**Metabolites in stool of healthy adults from an Israeli Crohn disease cohort (1 to 189 of 379)**

Stool from healthy adult controls, men and women, recruited in Israel alongside newly diagnosed Crohn disease patients, was extracted in aqueous methanol. The extracts were measured by hydrophilic-interaction liquid chromatography and high-resolution mass spectrometry against an in-house library of authentic standards. Because feces combine undigested diet, host secretions and the products of gut bacteria, this profile reflects all three sources.

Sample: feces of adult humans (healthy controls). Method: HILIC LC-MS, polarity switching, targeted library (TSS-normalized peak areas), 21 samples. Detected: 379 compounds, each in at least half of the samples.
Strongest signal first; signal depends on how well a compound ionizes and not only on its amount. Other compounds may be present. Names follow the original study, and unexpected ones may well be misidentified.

- Palmitic acid
- Butyric acid
- Oleic acid
- Linoleic acid
- Deoxycarnitine
- Leucine
- Deoxycholic acid
- Stearic acid
- Proline
- Betaine
- 5-Aminopentanoic acid
- delta-Valerolactone
- Hypoxanthine
- Glutamic acid
- Citrulline
- Valeric acid
- Lithocholic acid
- Pipecolic acid
- 4-Hydroxybenzaldehyde or 3-Hydroxybenzaldehyde
- Isoleucine
- Glycolic acid
- FA 9:0
- Methionine
- Pentadecanoic acid
- Octanoic acid
- Stachydrine
- Myristic acid
- Heptanoic acid
- Valine
- Creatinine
- Phenylalanine
- Malic acid
- Lysine
- Nicotinamide N-oxide
- Ricinoleic acid
- Ascorbic acid
- Choline
- beta-Alanine
- Tyrosine
- Alanine
- Hexanoic acid
- Arginine
- N-alpha-Acetyllysine
- Cholic acid
- Lauric acid
- Adenine
- GABA
- 2-Hydroxyhexadecanoic acid
- Glutamine
- Decanoic acid
- FA 18:3 or Ximenynic acid
- Threonine
- Carnitine
- N-Acetylputrescine
- Glycerol
- Creatine
- Palmitoleic acid
- Tryptophan
- Glyceric acid
- 14-Methylhexadecanoic acid
- Xanthurenic acid
- Trigonelline
- N-Acetylaspartic acid
- 2-Hydroxypyridine
- Citramalic acid
- Inosine
- 2-Aminoisobutyric acid
- 3-Methyl-2-oxovaleric acid
- Aspartic acid
- 2,6-Dihydroxypyridine
- Pyridoxal
- Adenosine
- Sphinganine
- Guanine
- Methyl 4-aminobutyrate
- Nicotinic acid
- N-Acetylglucosamine
- Azelaic acid
- Xylose
- Urocanic acid
- 3-Methylhistidine
- 2-Hydroxyisocaproic acid
- Trimethyllysine
- Acetyllysine
- Dimethylarginine
- Pyridoxine
- Uracil
- Thymine
- Tartaric acid
- cis-4-Hydroxy-D-proline
- Dimethylglycine
- trans-4-Hydroxyproline
- Citraconic acid
- 4-Hydroxyphenylpyruvic acid
- Arachidonic acid: found in 19 of 21
- 3-(2-Hydroxyphenyl)propanoic acid
- FA 13:0
- Taurine
- Acetaminophen
- Maleic acid
- Serine
- Cytidine
- FA 20:1
- Nicotinamide
- Arachidic acid
- Ornithine
- Citric acid
- FA 20:3
- N-Methylglutamic acid
- Quinic acid
- Glutaric acid
- Undecanoic acid
- 4-Guanidinobutanoic acid
- Farnesyl pyrophosphate
- Cortisone: found in 19 of 21
- Guanosine
- Mevalolactone
- Phenylpyruvic acid
- Glycerophosphocholine
- Uridine
- Oxalic acid
- Cytosine
- Deoxyguanosine
- Histidine
- Methyl vanillate
- Galacturonic acid
- 4-Pyridoxic acid: found in 20 of 21
- Melatonin: found in 20 of 21
- Fructose 6-phosphate
- 4-Acetamidobutanoic acid
- Glucose 6-phosphate
- 10-Hydroxy-2-decenoic acid
- Tyramine
- 3-Hydroxyoctanoic acid
- Diethyl 2-methyl-3-oxosuccinate
- 3-Hydroxyvaleric acid
- 9-Decenoic acid
- CAR 2:0
- Imidazoleacetic acid
- Dethiobiotin: found in 19 of 21
- Homoserine
- N-Acetylmethionine
- Methyl jasmonate
- 2,3-Dihydroxybenzoic acid
- Lumichrome
- Crotonic acid
- Pyroglutamic acid
- FA 19:1
- 3-Methylglutaconic acid
- Aminoadipic acid
- 3-Dehydroshikimic acid
- Glucuronolactone
- FA 12:1
- Orotic acid
- Salicylic acid
- Protoporphyrin: found in 16 of 21
- Histamine
- Mevalonic acid
- Thymidine: found in 19 of 21
- N-Acetylglutamine
- Methyllysine
- Salsolinol
- Gulonolactone
- Deoxycytidine
- Sarcosine
- 2-Hydroxyglutaric acid
- 5'-Deoxyadenosine
- Allothreonine
- N-Formylmethionine
- Vanillylmandelic acid
- Cortexolone: found in 20 of 21
- Glycine
- N-Acetylasparagine
- 10-Hydroxydecanoic acid
- Ferulic acid
- Galactosamine
- Itaconic acid
- Benzyl alcohol: found in 20 of 21
- N-Acetylleucine: found in 20 of 21
- Monoethyl malonate
- Indole-3-pyruvic acid
- 3-Hydroxybenzyl alcohol
- EPA
- Deoxyuridine: found in 20 of 21
- Guanidoacetic acid
- 3-Hydroxybutyric acid
- Glucose
- PC 10:0_10:0: found in 19 of 21
- 12-Hydroxydodecanoic acid: found in 20 of 21

The top of the list is dominated by long-chain fatty acids such as palmitic, oleic, linoleic and stearic acid, together with the microbial short-chain fatty acids butyrate and valerate. The bacterial secondary bile acids deoxycholic and lithocholic acid rank above the primary bile acid cholic acid, which fits active microbial bile acid conversion in a healthy gut.